# HNRNPD Heterogeneous nuclear ribonucleoprotein D in Equus caballus

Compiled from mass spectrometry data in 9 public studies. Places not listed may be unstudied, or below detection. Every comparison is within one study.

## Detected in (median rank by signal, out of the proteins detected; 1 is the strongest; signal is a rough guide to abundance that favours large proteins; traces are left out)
  endometrium: rank 75 of 2000 (1 study)
  superficial digital flexor tendon: rank 170 of 4600 (1 study)
  common digital extensor tendon: rank 180 of 3800 (1 study)
  deep digital flexor tendon: rank 230 of 3900 (1 study)
  yolk sac fluid: rank 120 of 660 (1 study)
  articular cartilage: rank 280 of 3000 (1 study)
  myofibroblasts: rank 300 of 3200 (1 study)
  synovial fluid: rank 220 of 670 (1 study)
  right atrium: rank 690 of 3900 (2 studies, 660 to 730)
  right ventricle: rank 830 of 4600 (1 study)
  left atrium: rank 700 of 3100 (3 studies, 670 to 880)
  left ventricle: rank 780 of 3600 (2 studies, 680 to 870)